Title: Tb927.10.2810 – hypothetical protein, conserved in Trypanosoma brucei [Tb927.10.2810:mRNA-p1]

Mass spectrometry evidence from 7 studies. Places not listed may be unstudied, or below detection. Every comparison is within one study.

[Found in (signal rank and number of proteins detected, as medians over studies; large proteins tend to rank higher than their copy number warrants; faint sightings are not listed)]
- cultured cells	#810 of 3700 (4 studies, 560 to 1200)
- bloodstream form	#930 of 3900 (1 study)

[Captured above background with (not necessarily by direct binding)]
- streptavidin pull-downs from soluble fraction of Trypanosoma brucei procyclic cells; Y14-TurboID pull-down vs parental control: quantified only in Y14 (n=2)
- mitochondria-enriched lysates of Trypanosoma brucei cells; TAC53 pull-down vs control pull-down: quantified only in TAC53 bait (n=3, technical repeats)